Title: Targeted polar metabolites in mouse AML12 hepatocytes cultured without serum

AML12 is a non-transformed mouse hepatocyte cell line. These cells were switched to serum-free medium for a day without further treatment, as the control for an experiment testing the inflammatory cytokine TNF-alpha. The panel targets nicotinamide N-methyltransferase (NNMT) metabolism and urea-cycle-related compounds. NNMT converts nicotinamide and S-adenosylmethionine (SAM) into 1-methylnicotinamide (MNAM) and S-adenosylhomocysteine (SAH).

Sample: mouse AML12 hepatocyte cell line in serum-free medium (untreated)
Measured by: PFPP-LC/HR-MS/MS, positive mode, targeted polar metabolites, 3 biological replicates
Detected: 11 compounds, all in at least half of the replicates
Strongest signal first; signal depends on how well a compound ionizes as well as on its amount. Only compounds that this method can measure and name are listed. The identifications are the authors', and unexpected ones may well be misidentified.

Arginine
beta-Alanine
1-Methylnicotinamide
Nicotinamide
Aspartic acid
S-Adenosylmethionine
Ornithine
Cytidine
Citrulline
Uridine
S-Adenosylhomocysteine

Arginine, which the culture medium supplies, dominates this small targeted panel.